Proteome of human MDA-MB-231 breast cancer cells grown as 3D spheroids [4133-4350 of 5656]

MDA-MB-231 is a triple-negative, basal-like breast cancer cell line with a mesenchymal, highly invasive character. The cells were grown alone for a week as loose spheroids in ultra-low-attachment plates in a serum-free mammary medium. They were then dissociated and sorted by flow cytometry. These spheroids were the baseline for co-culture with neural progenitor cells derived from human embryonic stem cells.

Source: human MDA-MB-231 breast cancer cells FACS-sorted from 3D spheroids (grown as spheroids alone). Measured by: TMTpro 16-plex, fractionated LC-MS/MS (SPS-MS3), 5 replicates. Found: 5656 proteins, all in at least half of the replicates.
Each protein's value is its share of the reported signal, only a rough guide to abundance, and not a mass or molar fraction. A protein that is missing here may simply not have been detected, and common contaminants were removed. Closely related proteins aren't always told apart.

Rank	Gene	Description	Amount (ppm)	Found in
4133	TLL2	Tolloid-like protein 2	21	3/5
4134	UBP1	Upstream-binding protein 1	21	3/5
4135	PPP1CC	Serine/threonine-protein phosphatase PP1-gamma catalytic subunit	21	5/5
4136	ATN1	Atrophin-1	21	3/5
4137	SUOX	Sulfite oxidase, mitochondrial	21	5/5
4138	INO80C	INO80 complex subunit C	21	5/5
4139	WIPF1	WAS/WASL-interacting protein family member 1	21	3/5
4140	N4BP1	NEDD4-binding protein 1	21	5/5
4141	LTN1	E3 ubiquitin-protein ligase listerin	21	3/5
4142	ZDHHC13	Palmitoyltransferase ZDHHC13	21	3/5
4143	SAMM50	Sorting and assembly machinery component 50 homolog	21	5/5
4144	NUFIP1	FMR1-interacting protein NUFIP1	21	3/5
4145	POLR1E	DNA-directed RNA polymerase I subunit RPA49	21	3/5
4146	DPH2	2-(3-amino-3-carboxypropyl)histidine synthase subunit 2	21	5/5
4147	TUBGCP4	Gamma-tubulin complex component 4	20	5/5
4148	NOP9	Nucleolar protein 9	20	5/5
4149	REEP4	Receptor expression-enhancing protein 4	20	3/5
4150	CACNG6	Voltage-dependent calcium channel gamma-6 subunit	20	5/5
4151	TERF2	Telomeric repeat-binding factor 2	20	5/5
4152	LRRC8A	Volume-regulated anion channel subunit LRRC8A	20	3/5
4153	PRUNE1	Exopolyphosphatase PRUNE1	20	5/5
4154	SAMD9	Sterile alpha motif domain-containing protein 9	20	5/5
4155	MECP2	Methyl-CpG-binding protein 2	20	3/5
4156	CTSC	Dipeptidyl peptidase 1	20	5/5
4157	GINS2	DNA replication complex GINS protein PSF2	20	5/5
4158	MASTL	Serine/threonine-protein kinase greatwall	20	3/5
4159	CHMP6	Charged multivesicular body protein 6	20	5/5
4160	SENP8	Sentrin-specific protease 8	20	3/5
4161	TUT4	Terminal uridylyltransferase 4	20	5/5
4162	ASF1A	Histone chaperone ASF1A	20	5/5
4163	MAEA	E3 ubiquitin-protein transferase MAEA	20	3/5
4164	PEX5	Peroxisomal targeting signal 1 receptor	20	5/5
4165	PPP1R14B	Protein phosphatase 1 regulatory subunit 14B	20	5/5
4166	BLTP3B	Bridge-like lipid transfer protein family member 3B	20	3/5
4167	DAPK3	Death-associated protein kinase 3	20	3/5
4168	RCCD1	RCC1 domain-containing protein 1	20	3/5
4169	HEATR5B	HEAT repeat-containing protein 5B	20	5/5
4170	MKLN1	Muskelin	20	5/5
4171	SETX	Probable helicase senataxin	20	5/5
4172	ADAM9	Disintegrin and metalloproteinase domain-containing protein 9	20	3/5
4173	KCTD10	BTB/POZ domain-containing adapter for CUL3-mediated RhoA degradation protein 3	20	5/5
4174	PPFIBP2	Liprin-beta-2	20	5/5
4175	EML3	Echinoderm microtubule-associated protein-like 3	20	5/5
4176	MAIP1	m-AAA protease-interacting protein 1, mitochondrial	20	5/5
4177	SHOC2	Leucine-rich repeat protein SHOC-2	20	5/5
4178	METTL15	12S rRNA N(4)-cytidine methyltransferase METTL15	20	3/5
4179	ABRAXAS1	BRCA1-A complex subunit Abraxas 1	20	3/5
4180	PRNP	Major prion protein	20	3/5
4181	IRAK4	Interleukin-1 receptor-associated kinase 4	20	5/5
4182	ISOC2	Isochorismatase domain-containing protein 2	20	3/5
4183	RASA3	Ras GTPase-activating protein 3	20	3/5
4184	APLF	Aprataxin and PNK-like factor	20	3/5
4185	RFC3	Replication factor C subunit 3	20	5/5
4186	ALG9	Alpha-1,2-mannosyltransferase ALG9	20	3/5
4187	LGMN	Legumain	20	5/5
4188	HSPB8	Heat shock protein beta-8	20	3/5
4189	NRDE2	Nuclear exosome regulator NRDE2	20	3/5
4190	TTI1	TELO2-interacting protein 1 homolog	20	3/5
4191	STEEP1	STING ER exit protein	20	5/5
4192	HAUS7	HAUS augmin-like complex subunit 7	20	3/5
4193	KDM1B	Lysine-specific histone demethylase 2	20	5/5
4194	PPP1R3D	Protein phosphatase 1 regulatory subunit 3D	20	5/5
4195	TPRN	Taperin	20	5/5
4196	LZIC	Protein LZIC	20	3/5
4197	SHROOM2	Protein Shroom2	20	3/5
4198	RP9	Retinitis pigmentosa 9 protein	20	5/5
4199	ZYG11B	Protein zyg-11 homolog B	20	5/5
4200	SIRT5	NAD-dependent protein deacylase sirtuin-5, mitochondrial	20	5/5
4201	SEMA3C	Semaphorin-3C	20	5/5
4202	SENP6	Sentrin-specific protease 6	20	3/5
4203	ARL8A	ADP-ribosylation factor-like protein 8A	20	5/5
4204	ARHGAP10	Rho GTPase-activating protein 10	20	3/5
4205	RACGAP1	Rac GTPase-activating protein 1	20	5/5
4206	C1GALT1	Glycoprotein-N-acetylgalactosamine 3-beta-galactosyltransferase 1	20	5/5
4207	PABIR2	PABIR family member 2	19	3/5
4208	TULP3	Tubby-related protein 3	19	3/5
4209	TDG	G/T mismatch-specific thymine DNA glycosylase	19	3/5
4210	SRC	Proto-oncogene tyrosine-protein kinase Src	19	5/5
4211	TDRP	Testis development-related protein	19	3/5
4212	RAF1	RAF proto-oncogene serine/threonine-protein kinase	19	5/5
4213	HAUS6	HAUS augmin-like complex subunit 6	19	5/5
4214	NUDT15	Nucleotide triphosphate diphosphatase NUDT15	19	5/5
4215	BRK1	Protein BRICK1	19	3/5
4216	CCDC59	Thyroid transcription factor 1-associated protein 26	19	3/5
4217	CPSF4	Cleavage and polyadenylation specificity factor subunit 4	19	5/5
4218	VPS37A	Vacuolar protein sorting-associated protein 37A	19	5/5
4219	IFIH1	Interferon-induced helicase C domain-containing protein 1	19	5/5
4220	ENGASE	Cytosolic endo-beta-N-acetylglucosaminidase	19	5/5
4221	APP	Amyloid-beta precursor protein	19	5/5
4222	COX6C	Cytochrome c oxidase subunit 6C	19	3/5
4223	FGD4	FYVE, RhoGEF and PH domain-containing protein 4	19	5/5
4224	ATL2	Atlastin-2	19	5/5
4225	COX7A2	Cytochrome c oxidase subunit 7A2, mitochondrial	19	5/5
4226	SKIC3	Superkiller complex protein 3	19	5/5
4227	CDK17	Cyclin-dependent kinase 17	19	3/5
4228	LYSMD1	LysM and putative peptidoglycan-binding domain-containing protein 1	19	3/5
4229	SDE2	Splicing regulator SDE2	19	3/5
4230	CYB5R1	NADH-cytochrome b5 reductase 1	19	5/5
4231	CAAP1	Caspase activity and apoptosis inhibitor 1	19	5/5
4232	GREB1	Protein GREB1	19	3/5
4233	EIF4EBP1	Eukaryotic translation initiation factor 4E-binding protein 1	19	5/5
4234	ORC3	Origin recognition complex subunit 3	19	5/5
4235	RNF25	E3 ubiquitin-protein ligase RNF25	19	5/5
4236	CERCAM	Inactive glycosyltransferase 25 family member 3	19	3/5
4237	CNOT8	CCR4-NOT transcription complex subunit 8	19	3/5
4238	PTPN6	Tyrosine-protein phosphatase non-receptor type 6	19	5/5
4239	ZNF706	Zinc finger protein 706	19	5/5
4240	POLR3D	DNA-directed RNA polymerase III subunit RPC4	19	5/5
4241	RBL1	Retinoblastoma-like protein 1	19	3/5
4242	EAPP	E2F-associated phosphoprotein	19	5/5
4243	MID1	E3 ubiquitin-protein ligase Midline-1	19	5/5
4244	CCNL2	Cyclin-L2	19	3/5
4245	TYSND1	Peroxisomal leader peptide-processing protease	19	5/5
4246	GPN1	GPN-loop GTPase 1	19	5/5
4247	NUSAP1	Nucleolar and spindle-associated protein 1	19	3/5
4248	WWTR1	WW domain-containing transcription regulator protein 1	19	3/5
4249	SCARB1	Scavenger receptor class B member 1	19	3/5
4250	QSER1	Glutamine and serine rich 1	19	3/5
4251	FAT1	Protocadherin Fat 1	19	3/5
4252	CNOT6	CCR4-NOT transcription complex subunit 6	19	3/5
4253	NAAA	N-acylethanolamine-hydrolyzing acid amidase	19	5/5
4254	FASTKD5	FAST kinase domain-containing protein 5, mitochondrial	19	3/5
4255	ELL	RNA polymerase II elongation factor ELL	19	3/5
4256	GMIP	GEM-interacting protein	19	5/5
4257	MAN1C1	Mannosyl-oligosaccharide 1,2-alpha-mannosidase IC	19	3/5
4258	TRIM27	Zinc finger protein RFP	19	5/5
4259	KCTD6	BTB/POZ domain-containing protein KCTD6	19	3/5
4260	NOPCHAP1	NOP protein chaperone 1	19	5/5
4261	PCSK1	Neuroendocrine convertase 1	19	3/5
4262	AFTPH	Aftiphilin	19	5/5
4263	AP3M2	AP-3 complex subunit mu-2	19	3/5
4264	MPHOSPH8	M-phase phosphoprotein 8	19	5/5
4265	COL18A1	Collagen alpha-1(XVIII) chain	19	5/5
4266	DDRGK1	DDRGK domain-containing protein 1	19	5/5
4267	CEP43	Centrosomal protein 43	18	5/5
4268	ZNF592	Zinc finger protein 592	18	5/5
4269	PNPLA6	Patatin-like phospholipase domain-containing protein 6	18	3/5
4270	PLCB1	1-phosphatidylinositol 4,5-bisphosphate phosphodiesterase beta-1	18	3/5
4271	LIN7C	Protein lin-7 homolog C	18	5/5
4272	NUDT2	Bis(5'-nucleosyl)-tetraphosphatase [asymmetrical]	18	5/5
4273	DUSP11	RNA/RNP complex-1-interacting phosphatase	18	3/5
4274	EMC8	ER membrane protein complex subunit 8	18	5/5
4275	MTUS1	Microtubule-associated tumor suppressor 1	18	3/5
4276	FARP2	FERM, ARHGEF and pleckstrin domain-containing protein 2	18	5/5
4277	DHX40	Probable ATP-dependent RNA helicase DHX40	18	3/5
4278	SMURF2	E3 ubiquitin-protein ligase SMURF2	18	3/5
4279	SMPD1	Sphingomyelin phosphodiesterase	18	5/5
4280	B4E1Z4	Complement C2	18	3/5
4281	LRRC1	Leucine-rich repeat-containing protein 1	18	3/5
4282	ERLEC1	Endoplasmic reticulum lectin 1	18	5/5
4283	LRRC14	Leucine-rich repeat-containing protein 14	18	3/5
4284	CENPP	Centromere protein P	18	5/5
4285	REXO4	RNA exonuclease 4	18	5/5
4286	TRMT61B	tRNA (adenine(58)-N(1))-methyltransferase, mitochondrial	18	5/5
4287	PEAK1	Inactive tyrosine-protein kinase PEAK1	18	3/5
4288	POLD3	DNA polymerase delta subunit 3	18	5/5
4289	NR2C2AP	Nuclear receptor 2C2-associated protein	18	5/5
4290	OXSM	3-oxoacyl-[acyl-carrier-protein] synthase, mitochondrial	18	5/5
4291	NACC1	Nucleus accumbens-associated protein 1	18	5/5
4292	DPP8	Dipeptidyl peptidase 8	18	5/5
4293	KANSL1	KAT8 regulatory NSL complex subunit 1	18	3/5
4294	SSR1	Translocon-associated protein subunit alpha	18	5/5
4295	TPBG	Trophoblast glycoprotein	18	5/5
4296	CCDC112	Coiled-coil domain-containing protein 112	18	3/5
4297	MARS2	Methionine--tRNA ligase, mitochondrial	18	5/5
4298	MB21D2	Nucleotidyltransferase MB21D2	18	5/5
4299	GLCCI1	Glucocorticoid-induced transcript 1 protein	18	5/5
4300	UQCRQ	Cytochrome b-c1 complex subunit 8	18	3/5
4301	ATP6AP2	Renin receptor	18	5/5
4302	KIF16B	Kinesin-like protein KIF16B	18	5/5
4303	CARD10	Caspase recruitment domain-containing protein 10	18	3/5
4304	SMARCD1	SWI/SNF-related matrix-associated actin-dependent regulator of chromatin subfamily D member 1	18	5/5
4305	AMZ2	Archaemetzincin-2	18	3/5
4306	CD9	CD9 antigen	18	3/5
4307	PFDN6	Prefoldin subunit 6	18	5/5
4308	TBC1D7	TBC1 domain family member 7	18	5/5
4309	NOS1AP	Carboxyl-terminal PDZ ligand of neuronal nitric oxide synthase protein	18	3/5
4310	ZFAND1	AN1-type zinc finger protein 1	18	5/5
4311	LIPA	Lysosomal acid lipase/cholesteryl ester hydrolase	18	5/5
4312	SNX29	Sorting nexin-29	18	3/5
4313	NSRP1	Nuclear speckle splicing regulatory protein 1	18	5/5
4314	SZRD1	SUZ RNA-binding domain-containing	18	3/5
4315	SMYD3	Histone-lysine N-methyltransferase SMYD3	18	5/5
4316	C15orf40	UPF0235 protein C15orf40	18	5/5
4317	ZMYND11	Zinc finger MYND domain-containing protein 11	18	3/5
4318	CLCN7	H(+)/Cl(-) exchange transporter 7	18	5/5
4319	DHX33	ATP-dependent RNA helicase DHX33	18	3/5
4320	MRPS24	Small ribosomal subunit protein uS3m	18	5/5
4321	DUS1L	tRNA-dihydrouridine(16/17) synthase [NAD(P)(+)]-like	18	3/5
4322	CD81	CD81 antigen	18	5/5
4323	IFT70A	Intraflagellar transport protein 70A	18	3/5
4324	DMXL1	DmX-like protein 1	18	3/5
4325	FER	Tyrosine-protein kinase Fer	18	3/5
4326	TDP1	Tyrosyl-DNA phosphodiesterase 1	18	5/5
4327	ZNF281	Zinc finger protein 281	18	3/5
4328	MALT1	Mucosa-associated lymphoid tissue lymphoma translocation protein 1	18	5/5
4329	SF3B5	Splicing factor 3B subunit 5	18	5/5
4330	NMNAT1	Nicotinamide/nicotinic acid mononucleotide adenylyltransferase 1	18	5/5
4331	MELK	Maternal embryonic leucine zipper kinase	17	3/5
4332	HAGH	Hydroxyacylglutathione hydrolase, mitochondrial	17	5/5
4333	MIER3	Mesoderm induction early response protein 3	17	5/5
4334	TAB1	TGF-beta-activated kinase 1 and MAP3K7-binding protein 1	17	5/5
4335	FBXO30	F-box only protein 30	17	5/5
4336	FAM169A	Soluble lamin-associated protein of 75 kDa	17	3/5
4337	NFKBIB	NF-kappa-B inhibitor beta	17	5/5
4338	KANK1	KN motif and ankyrin repeat domain-containing protein 1	17	5/5
4339	TRIM47	E3 ubiquitin-protein ligase TRIM47	17	3/5
4340	LIN54	Protein lin-54 homolog	17	3/5
4341	SDHD	Succinate dehydrogenase complex subunit D	17	3/5
4342	GOLM2	Protein GOLM2	17	3/5
4343	AMOTL1	Angiomotin-like protein 1	17	5/5
4344	GORASP1	Golgi reassembly-stacking protein 1	17	3/5
4345	TOPBP1	DNA topoisomerase 2-binding protein 1	17	5/5
4346	ASDURF	ASNSD1 upstream open reading frame protein	17	5/5
4347	ERLIN1	Erlin-1	17	3/5
4348	MIS12	Protein MIS12 homolog	17	5/5
4349	DHRS1	Dehydrogenase/reductase SDR family member 1	17	3/5
4350	YY1	Transcriptional repressor protein YY1	17	5/5